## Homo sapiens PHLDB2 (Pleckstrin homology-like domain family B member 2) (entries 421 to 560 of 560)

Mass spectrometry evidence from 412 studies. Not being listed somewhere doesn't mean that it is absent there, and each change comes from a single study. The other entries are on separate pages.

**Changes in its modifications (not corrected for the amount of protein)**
• S212 phosphorylation (Q86SQ0): LB-100 (4 µM, 12 h) vs untreated — human SW-480 colorectal adenocarcinoma cells — 6.3x higher (n=4)
• S242 phosphorylation (Q86SQ0): 10% serum (10 min) vs untreated — human DLD-1 cells — 4.4x higher (n=4)
• S242 phosphorylation (Q86SQ0): 10% serum (10 min) vs untreated — human HaCaT cells — 3.6x higher (n=4)
• S242 phosphorylation (Q86SQ0): 10% serum (10 min) vs untreated — human HepG2 cells — 2.5x higher (n=4)
• S242 phosphorylation (Q86SQ0): 10% serum (10 min) vs untreated — human ML-1 cells — 2.6x higher (n=4)
• S242 phosphorylation (Q86SQ0): clustered ephrin-A1-Fc (20 min) vs Fc control — human PC-3 prostate cancer cells, serum-starved overnight — 2.9x lower (n=4)
• S245 phosphorylation (Q86SQ0): 10% serum (10 min) vs untreated — human ML-1 cells — 3.2x lower (n=4)
• S308 phosphorylation (Q86SQ0): 10% serum (10 min) vs untreated — human ML-1 cells — 27x lower (n=4)
• S334 phosphorylation (Q86SQ0): kinase-dead DYRK1A(K188R)-SFB vs wild-type DYRK1A-SFB overexpression — human RPE-1 retinal pigment epithelial cells — 1.5x lower (n=4)
• S334 phosphorylation (Q86SQ0): 8 days vs 0 min of differentiation — human pluripotent stem cells differentiating into cerebral organoids — 1.3x higher (n=4)
• S387 phosphorylation (Q86SQ0): DYRK1A(WT)-SFB overexpression vs parental — human RPE-1 retinal pigment epithelial cells — 2.5x higher (n=4)
• S387 phosphorylation (Q86SQ0): kinase-dead DYRK1A(K188R)-SFB vs wild-type DYRK1A-SFB overexpression — human RPE-1 retinal pigment epithelial cells — 2.8x lower (n=4)
• S387 phosphorylation (Q86SQ0): MRTX1257 (72 h) vs DMSO — human SW837 colorectal cancer cells — 1.6x lower (n=4)
• S414 phosphorylation (Q86SQ0): 10% serum (10 min) vs untreated — human HaCaT cells — 40x lower (n=4)
• S415 phosphorylation (Q86SQ0): bFGF (50 ng/ml, 5 min) vs PBS, both with DMSO pretreatment — human D425 medulloblastoma cells — 2.1x higher (n=3)
• S415 phosphorylation (Q86SQ0): bFGF (50 ng/ml, 5 min) vs PBS, both with Prostetin pretreatment — human D425 medulloblastoma cells — 2.4x higher (n=3)
• S415 phosphorylation (Q86SQ0): 10% serum (10 min) vs untreated — human DLD-1 cells — 1.9x higher (n=4)
• S415 phosphorylation (Q86SQ0): monkeypox virus infection (12 h) vs mock — human foreskin fibroblast HFF-1 cells — 1.8x higher (n=5)
• S415 phosphorylation (Q86SQ0): PIM3 overexpression vs control — human liver cancer cells — 1.9x higher (n=3)
• S415 phosphorylation (Q86SQ0): MRTX1257 (24 h) vs DMSO — human MIA PaCa-2 pancreatic cancer cells — 1.5x lower (n=4)
• S415 phosphorylation (Q86SQ0): DYRK1B-SFB overexpression (doxycycline, 36 h) vs DYRK1B control line — human RPE1 epithelial cells — 1.3x higher (n=2)
• S415 phosphorylation (Q86SQ0): 2 µM rosiglitazone vs solvent control — differentiated human SGBS adipocytes at day 12 — 1.6x lower (n=4)
• S415 phosphorylation (Q86SQ0): 4 days vs 0 min of differentiation — human pluripotent stem cells differentiating into cerebral organoids — 1.5x higher (n=4)
• S415 phosphorylation (Q86SQ0): 8 days vs 0 min of differentiation — human pluripotent stem cells differentiating into cerebral organoids — 1.3x higher (n=4)
• S418 phosphorylation (Q86SQ0): CT45 siRNA vs control siRNA, untreated — human 59M ovarian cancer cells — 1.7x higher (n=4)
• S418 phosphorylation (Q86SQ0): monkeypox virus infection (12 h) vs mock — human foreskin fibroblast HFF-1 cells — 2x higher (n=5)
• S418 phosphorylation (Q86SQ0): 10% serum (10 min) vs untreated — human ML-1 cells — 2.3x higher (n=4)
• S418 phosphorylation (Q86SQ0): cisplatin for 24 h vs untreated, V5-CT45 cells — human OVCAR5 ovarian cancer cells — 2.3x higher (n=4)
• S468 phosphorylation (Q86SQ0): 10% serum (10 min) vs untreated — human BT-474 cells — 5.4x higher (n=4)
• S468 phosphorylation (Q86SQ0): 10% serum (10 min) vs untreated — human cardiac myocytes (HCM) in culture — 3.7x higher (n=4)
• S468 phosphorylation (Q86SQ0): VEGFA (5 min) vs untreated — human coronary artery endothelial cells in culture — quantified only in VEGFA 5 min (n=4)
• S468 phosphorylation (Q86SQ0): VEGFA (15 min) vs untreated — human coronary artery endothelial cells in culture — quantified only in VEGFA 15 min (n=4)
• S468 phosphorylation (Q86SQ0): 10% serum (10 min) vs untreated — human DLD-1 cells — 6.8x higher (n=4)
• S468 phosphorylation (Q86SQ0): 10% serum (10 min) vs untreated — human HaCaT cells — 4.5x higher (n=4)
• S468 phosphorylation (Q86SQ0): 10% serum (10 min) vs untreated — human HepG2 cells — 4.8x higher (n=4)
• S468 phosphorylation (Q86SQ0): 10% serum (10 min) vs untreated — human MIA PaCa-2 cells — 2.4x higher (n=4)
• S468 phosphorylation (Q86SQ0): 10% serum (10 min) vs untreated — human ML-1 cells — 4.4x higher (n=4)
• S468 phosphorylation (Q86SQ0): okadaic acid vs untreated — human retinal pigment epithelial cells — 1.8x higher (n=3)
• S468 phosphorylation (Q86SQ0): LY2874455 (100 nM) vs FGF1 (100 ng/ml) — human RMS559 rhabdomyosarcoma cells (FGFR4 V550L) — 12x lower (n=3)
• S468 phosphorylation (Q86SQ0): 2 µM rosiglitazone vs solvent control — differentiated human SGBS adipocytes at day 12 — 3x lower (n=4)
• S468 phosphorylation (Q86SQ0): LB-100 (4 µM, 12 h) vs untreated — human SW-480 colorectal adenocarcinoma cells — 1.9x higher (n=4)
• S489 phosphorylation (Q86SQ0): CT45 siRNA vs control siRNA, untreated — human 59M ovarian cancer cells — 2x lower (n=4)
• S489 phosphorylation (Q86SQ0): CT45 siRNA vs control siRNA, carboplatin — human 59M ovarian cancer cells — 1.7x lower (n=4)
• S489 phosphorylation (Q86SQ0): 10% serum (10 min) vs untreated — human HaCaT cells — 2.5x lower (n=4)
• S489 phosphorylation (Q86SQ0): cisplatin for 24 h vs untreated, V5 control cells — human OVCAR5 ovarian cancer cells — 2.5x lower (n=4)
• S489 phosphorylation (Q86SQ0): cisplatin for 24 h vs untreated, V5-CT45 cells — human OVCAR5 ovarian cancer cells — 2.5x lower (n=4)
• S489 phosphorylation (Q86SQ0): USP7 inhibitor (4 h) vs untreated — human retinal pigment epithelial cells — 1.3x lower (n=2)
• S489 phosphorylation (Q86SQ0): okadaic acid vs untreated — human retinal pigment epithelial cells — 1.6x lower (n=3)
• S489 phosphorylation (Q86SQ0): DYRK1A(WT)-SFB overexpression vs parental — human RPE-1 retinal pigment epithelial cells — 1.6x higher (n=4)
• S489 phosphorylation (Q86SQ0): kinase-dead DYRK1A(K188R)-SFB vs wild-type DYRK1A-SFB overexpression — human RPE-1 retinal pigment epithelial cells — 1.9x lower (n=4)
• S489 phosphorylation (Q86SQ0): 10 µM L41 (72 h) vs untreated — human U251 glioblastoma cells — 6.2x lower (n=4)
• S493 phosphorylation (Q86SQ0): CT45 siRNA vs control siRNA, untreated — human 59M ovarian cancer cells — 1.9x lower (n=4)
• S493 phosphorylation (Q86SQ0): CT45 siRNA vs control siRNA, carboplatin — human 59M ovarian cancer cells — 1.8x lower (n=4)
• S501 phosphorylation (Q86SQ0): cisplatin for 24 h vs untreated, V5 control cells — human OVCAR5 ovarian cancer cells — 2.2x lower (n=4)
• S501 phosphorylation (Q86SQ0): vvDD-IL2 vaccinia virus infection vs mock — human PANC-1 pancreatic carcinoma cells — 1.4x higher (n=4)
• S513 phosphorylation (Q86SQ0): 10% serum (10 min) vs untreated — human cardiac myocytes (HCM) in culture — 1.8x lower (n=4)
• S513 phosphorylation (Q86SQ0): 10% serum (10 min) vs untreated — human DLD-1 cells — 1.6x higher (n=4)
• S513 phosphorylation (Q86SQ0): cardiac progenitor cell EVs (30 min) vs PBS — human HMEC-1 microvascular endothelial cells — 1.8x higher (n=3)
• S513 phosphorylation (Q86SQ0): 10% serum (10 min) vs untreated — human ML-1 cells — 1.5x lower (n=4)
• S513 phosphorylation (Q86SQ0): USP7 inhibitor (2 h) vs untreated — human retinal pigment epithelial cells — 1.3x lower (n=3)
• S513 phosphorylation (Q86SQ0): USP7 inhibitor (4 h) vs untreated — human retinal pigment epithelial cells — 1.5x lower (n=2)
• S513 phosphorylation (Q86SQ0): okadaic acid vs untreated — human retinal pigment epithelial cells — 2.3x lower (n=3)
• S513 phosphorylation (Q86SQ0): 2 µM rosiglitazone vs solvent control — differentiated human SGBS adipocytes at day 12 — 14x higher (n=4)
• S513 phosphorylation (Q86SQ0): differentiated adipocytes (solvent) vs preadipocytes — differentiated human SGBS adipocytes at day 12 vs human SGBS preadipocytes — 21x lower (n=4)
• S563 phosphorylation (Q86SQ0): 10% serum (10 min) vs untreated — human cardiac myocytes (HCM) in culture — 2.6x higher (n=4)
• S563 phosphorylation (Q86SQ0): 10% serum (10 min) vs untreated — human DLD-1 cells — 7.9x higher (n=4)
• S563 phosphorylation (Q86SQ0): 10% serum (10 min) vs untreated — human HaCaT cells — 85x higher (n=4)
• S563 phosphorylation (Q86SQ0): 10% serum (10 min) vs untreated — human HepG2 cells — 6.6x higher (n=4)
• S563 phosphorylation (Q86SQ0): 10% serum (10 min) vs untreated — human MIA PaCa-2 cells — 64x higher (n=4)
• S563 phosphorylation (Q86SQ0): 10% serum (10 min) vs untreated — human ML-1 cells — 6.1x higher (n=4)
• S71 phosphorylation (Q86SQ0): CT45 siRNA vs control siRNA, untreated — human 59M ovarian cancer cells — 1.9x higher (n=4)
• S71 phosphorylation (Q86SQ0): CT45 siRNA vs control siRNA, carboplatin — human 59M ovarian cancer cells — 1.8x higher (n=4)
• S71 phosphorylation (Q86SQ0): 10% serum (10 min) vs untreated — human cardiac myocytes (HCM) in culture — 3.3x lower (n=4)
• S71 phosphorylation (Q86SQ0): 10% serum (10 min) vs untreated — human ML-1 cells — 7x lower (n=4)
• S73 phosphorylation (Q86SQ0): CT45 siRNA vs control siRNA, untreated — human 59M ovarian cancer cells — 1.8x higher (n=4)
• S73 phosphorylation (Q86SQ0): CT45 siRNA vs control siRNA, carboplatin — human 59M ovarian cancer cells — 1.6x higher (n=4)
• S73 phosphorylation (Q86SQ0): 10% serum (10 min) vs untreated — human cardiac myocytes (HCM) in culture — 2.1x lower (n=4)
• S73 phosphorylation (Q86SQ0): VEGFA (5 min) vs untreated — human coronary artery endothelial cells in culture — 2.5x lower (n=4)
• S73 phosphorylation (Q86SQ0): VEGFA (15 min) vs untreated — human coronary artery endothelial cells in culture — 2.5x lower (n=4)
• S73 phosphorylation (Q86SQ0): MRTX1257 (72 h) vs DMSO — human NCI-H358 lung cancer cells — 1.5x higher (n=4)
• S73 phosphorylation (Q86SQ0): Salmonella infection (30 min) vs uninfected — human HCT116 cells — 1.5x lower (n=3)
• S73 phosphorylation (Q86SQ0): 10% serum (10 min) vs untreated — human ML-1 cells — 4x lower (n=4)
• S73 phosphorylation (Q86SQ0): DYRK1B-SFB overexpression (doxycycline, 36 h) vs DYRK1B control line — human RPE1 epithelial cells — 5.1x higher (n=2)
• S73 phosphorylation (Q86SQ0): DYRK1A(WT)-SFB overexpression vs parental — human RPE-1 retinal pigment epithelial cells — 3.5x higher (n=4)
• S73 phosphorylation (Q86SQ0): kinase-dead DYRK1A(K188R)-SFB vs wild-type DYRK1A-SFB overexpression — human RPE-1 retinal pigment epithelial cells — 5.3x lower (n=4)
• S73 phosphorylation (Q86SQ0): LB-100 (4 µM, 12 h) vs untreated — human SW-480 colorectal adenocarcinoma cells — 1.7x lower (n=4)
• S73 phosphorylation (Q86SQ0): 10 µM ALGERNON (72 h) vs untreated — human U251 glioblastoma cells — 2.2x lower (n=4)
• S82 phosphorylation (Q86SQ0): bFGF (50 ng/ml, 5 min) vs PBS, both with DMSO pretreatment — human D425 medulloblastoma cells — 1.4x higher (n=3)
• S909 phosphorylation (Q86SQ0): 10% serum (10 min) vs untreated — human DLD-1 cells — 1.6x higher (n=4)
• S934 phosphorylation (Q86SQ0): 10% serum (10 min) vs untreated — human ML-1 cells — 2.4x higher (n=4)
• S95 phosphorylation (Q86SQ0): USP7 inhibitor (4 h) vs untreated — human retinal pigment epithelial cells — 1.6x higher (n=2)
• S95 phosphorylation (Q86SQ0): okadaic acid vs untreated — human retinal pigment epithelial cells — 2x higher (n=3)
• S965 phosphorylation (Q86SQ0): USP7 inhibitor (2 h) vs untreated — human retinal pigment epithelial cells — 1.5x higher (n=3)
• S965 phosphorylation (Q86SQ0): USP7 inhibitor (4 h) vs untreated — human retinal pigment epithelial cells — 2.3x higher (n=2)
• S965 phosphorylation (Q86SQ0): okadaic acid vs untreated — human retinal pigment epithelial cells — 2.3x higher (n=3)
• S980 phosphorylation (Q86SQ0): 10% serum (10 min) vs untreated — human cardiac myocytes (HCM) in culture — 1.9x higher (n=4)
• S980 phosphorylation (Q86SQ0): 10% serum (10 min) vs untreated — human DLD-1 cells — 1.5x higher (n=4)
• S980 phosphorylation (Q86SQ0): 10% serum (10 min) vs untreated — human ML-1 cells — 3.3x higher (n=4)
• S980 phosphorylation (Q86SQ0): differentiated adipocytes (solvent) vs preadipocytes — differentiated human SGBS adipocytes at day 12 vs human SGBS preadipocytes — 1.8x higher (n=4)
• T1110 phosphorylation (Q86SQ0): Salmonella infection (30 min) vs uninfected — human HCT116 cells — 1.8x higher (n=3)
• T1110 phosphorylation (Q86SQ0): Salmonella infection (2 h) vs uninfected — human HCT116 cells — 1.8x higher (n=3)
• T404 phosphorylation (Q86SQ0): MRTX1257 (24 h) vs DMSO — human NCI-H358 lung cancer cells — 1.4x lower (n=4)
• T404 phosphorylation (Q86SQ0): MRTX1257 (72 h) vs DMSO — human NCI-H358 lung cancer cells — 1.5x higher (n=4)
• T404 phosphorylation (Q86SQ0): USP7 inhibitor (2 h) vs untreated — human retinal pigment epithelial cells — 1.8x higher (n=3)
• T404 phosphorylation (Q86SQ0): USP7 inhibitor (4 h) vs untreated — human retinal pigment epithelial cells — 2.2x higher (n=2)
• T404 phosphorylation (Q86SQ0): okadaic acid vs untreated — human retinal pigment epithelial cells — 2x higher (n=3)
• T404 phosphorylation (Q86SQ0): DYRK1B-SFB overexpression (doxycycline, 36 h) vs DYRK1B control line — human RPE1 epithelial cells — 2x higher (n=2)
• T404 phosphorylation (Q86SQ0): DYRK1A(WT)-SFB overexpression vs parental — human RPE-1 retinal pigment epithelial cells — 2.9x higher (n=4)
• T404 phosphorylation (Q86SQ0): kinase-dead DYRK1A(K188R)-SFB vs wild-type DYRK1A-SFB overexpression — human RPE-1 retinal pigment epithelial cells — 3.2x lower (n=4)
• T404 phosphorylation (Q86SQ0): 8 days vs 0 min of differentiation — human pluripotent stem cells differentiating into cerebral organoids — 1.5x higher (n=4)
• T404 phosphorylation (Q86SQ0): LB-100 (4 µM, 12 h) vs untreated — human SW-480 colorectal adenocarcinoma cells — 2.3x higher (n=4)
• T404 phosphorylation (Q86SQ0): MRTX1257 (72 h) vs DMSO — human SW837 colorectal cancer cells — 1.3x lower (n=4)
• T404 phosphorylation (Q86SQ0): 10 µM L41 (72 h) vs untreated — human U251 glioblastoma cells — 3.2x lower (n=4)
• T404 phosphorylation (Q86SQ0): 10 µM ALGERNON (72 h) vs untreated — human U251 glioblastoma cells — 1.7x lower (n=4)
• T471 phosphorylation (Q86SQ0): DYRK1B-SFB overexpression (doxycycline, 36 h) vs DYRK1B control line — human RPE1 epithelial cells — 1.8x higher (n=2)
• T548 phosphorylation (Q86SQ0): 10% serum (10 min) vs untreated — human MIA PaCa-2 cells — 55x higher (n=4)
• T550 phosphorylation (Q86SQ0): 10% serum (10 min) vs untreated — human cardiac myocytes (HCM) in culture — 3.3x higher (n=4)
• T550 phosphorylation (Q86SQ0): 10% serum (10 min) vs untreated — human DLD-1 cells — 2.1x higher (n=4)
• T550 phosphorylation (Q86SQ0): 10% serum (10 min) vs untreated — human ML-1 cells — 2.3x higher (n=4)
• T550 phosphorylation (Q86SQ0): DYRK1A(WT)-SFB overexpression vs parental — human RPE-1 retinal pigment epithelial cells — 1.9x higher (n=4)
• T550 phosphorylation (Q86SQ0): kinase-dead DYRK1A(K188R)-SFB vs wild-type DYRK1A-SFB overexpression — human RPE-1 retinal pigment epithelial cells — 2x lower (n=4)
• T574 phosphorylation (Q86SQ0): CT45 siRNA vs control siRNA, untreated — human 59M ovarian cancer cells — 1.7x lower (n=4)
• T574 phosphorylation (Q86SQ0): 10% serum (10 min) vs untreated — human DLD-1 cells — 1.8x higher (n=4)
• T574 phosphorylation (Q86SQ0): USP7 inhibitor (2 h) vs untreated — human retinal pigment epithelial cells — 1.5x higher (n=3)
• T574 phosphorylation (Q86SQ0): USP7 inhibitor (4 h) vs untreated — human retinal pigment epithelial cells — 1.8x higher (n=2)
• T574 phosphorylation (Q86SQ0): DYRK1B-SFB overexpression (doxycycline, 36 h) vs DYRK1B control line — human RPE1 epithelial cells — 1.7x lower (n=2)
• T574 phosphorylation (Q86SQ0): DYRK1A(WT)-SFB overexpression vs parental — human RPE-1 retinal pigment epithelial cells — 1.5x higher (n=4)
• T574 phosphorylation (Q86SQ0): kinase-dead DYRK1A(K188R)-SFB vs wild-type DYRK1A-SFB overexpression — human RPE-1 retinal pigment epithelial cells — 1.9x lower (n=4)
• T898 phosphorylation (Q86SQ0): hypoxia and glucose deprivation vs normoxia and glucose-replete — human 5637 bladder cancer cells — 2.7x higher (n=3)
• T898 phosphorylation (Q86SQ0): Prostetin (250 nM, 1 h) vs DMSO, both stimulated with bFGF — human D425 medulloblastoma cells — 2.2x lower (n=3)
• T898 phosphorylation (Q86SQ0): Salmonella infection (30 min) vs uninfected — human HCT116 cells — 2.2x lower (n=3)
• T898 phosphorylation (Q86SQ0): Salmonella infection for 2 h vs 30 min — human HCT116 cells — 2.2x higher (n=3)
• T898 phosphorylation (Q86SQ0): calcium ionophore-derived EVs (30 min) vs PBS — human HMEC-1 microvascular endothelial cells — 1.7x lower (n=3)
• T898 phosphorylation (Q86SQ0): USP7 inhibitor (2 h) vs untreated — human retinal pigment epithelial cells — 1.3x higher (n=3)
• T898 phosphorylation (Q86SQ0): USP7 inhibitor (4 h) vs untreated — human retinal pigment epithelial cells — 1.6x higher (n=2)
• T898 phosphorylation (Q86SQ0): okadaic acid vs untreated — human retinal pigment epithelial cells — 2.2x higher (n=3)
• T898 phosphorylation (Q86SQ0): 2 µM rosiglitazone vs solvent control — differentiated human SGBS adipocytes at day 12 — 67x higher (n=4)
• T898 phosphorylation (Q86SQ0): differentiated adipocytes (solvent) vs preadipocytes — differentiated human SGBS adipocytes at day 12 vs human SGBS preadipocytes — 35x lower (n=4)
• T898 phosphorylation (Q86SQ0): 8 days vs 0 min of differentiation — human pluripotent stem cells differentiating into cerebral organoids — 1.4x higher (n=4)
• Y162 phosphorylation (Q86SQ0): 10% serum (10 min) vs untreated — human cardiac myocytes (HCM) in culture — 3x lower (n=4)